psmb2 (Proteasome subunit beta), Xenopus tropicalis

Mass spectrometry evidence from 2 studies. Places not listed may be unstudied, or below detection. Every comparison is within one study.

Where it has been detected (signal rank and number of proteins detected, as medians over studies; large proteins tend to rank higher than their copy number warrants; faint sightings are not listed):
- toe tip with claw; no. 740 of 2100 (1 study)
- toe tip; no. 820 of 2300 (1 study)
- embryo; no. 820 of 1900 (1 study)
- back skin; no. 1000 of 2100 (1 study)